ZBP1, Z-DNA-binding protein 1 in Homo sapiens

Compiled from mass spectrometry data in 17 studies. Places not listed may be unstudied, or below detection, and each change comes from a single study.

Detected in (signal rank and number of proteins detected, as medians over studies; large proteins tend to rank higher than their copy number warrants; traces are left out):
- MM.1S cells  no. 2300 of 5400 (7 studies, 1300 to 3400)
- NCI-H929 cells  no. 3000 of 8500 (1 study)
- bone marrow plasma cells  no. 2300 of 4900 (2 studies, 2200 to 2400)
- RPMI-8226 cells  no. 3300 of 6200 (2 studies, 2900 to 3800)
- colon  no. 3000 of 4800 (1 study)
- OPM-2 cells  no. 5500 of 8100 (1 study)

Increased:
- IFN-beta deltaS13 10x vs mock — human A549 lung epithelial cells carrying an ISG15-promoter Renilla reporter (AIR cells) — quantified only in dS13 IFNb 10x (n=3)
- nsp15 H235A EndoU mutant vs wild-type SARS-CoV-2 (72 h) — human stem cell-derived lung alveolar type II epithelial cells — quantified only in H235A 72h (n=3)
- nsp15 K290A EndoU mutant vs wild-type SARS-CoV-2 (72 h) — human stem cell-derived lung alveolar type II epithelial cells — quantified only in K290A 72h (n=3)
- ancestral SARS-CoV-2 (3 days) vs UV-inactivated ancestral virus — human Calu-3 lung adenocarcinoma cells — 2.1-fold (n=3)
- ancestral SARS-CoV-2 (3 days) vs not infected — human Calu-3 lung adenocarcinoma cells — 2.2-fold (n=3)
- alpha variant SARS-CoV-2 (3 days) vs not infected — human Calu-3 lung adenocarcinoma cells — 2.1-fold (n=3)
- ancestral SARS-CoV-2 (7 days) vs UV-inactivated ancestral virus — human Calu-3 lung adenocarcinoma cells — 1.7-fold (n=3); this study has 2 more such comparisons
- 1000 U interferon-beta vs vehicle at time point 7 — primary human CD4 T cells — 2.6-fold (n=4)
- palbociclib (24 h) vs DMSO — human MM.1S multiple myeloma cells — 1.3-fold (n=2)

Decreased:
- EBV infection (2 days) vs uninfected — primary B cells isolated from human peripheral blood and cultured — 1.4-fold (n=3)
- EBV infection (4 days) vs uninfected — primary B cells isolated from human peripheral blood and cultured — 1.7-fold (n=3)

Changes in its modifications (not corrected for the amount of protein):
- S309 phosphorylation (Q9H171): SCF (8 min) vs untreated — human skin-derived mast cells cultured from skin — quantified only in SCF 8 min (n=3)
- S309 phosphorylation (Q9H171): SCF (30 min) vs untreated — human skin-derived mast cells cultured from skin — quantified only in SCF 30 min (n=3)
- S309 phosphorylation (Q9H171): SCF (8 min) vs untreated — human skin-derived mast cells cultured from foreskin tissue — quantified only in SCF 8 min (n=3)
- S309 phosphorylation (Q9H171): SCF (30 min) vs untreated — human skin-derived mast cells cultured from foreskin tissue — quantified only in SCF 30 min (n=3)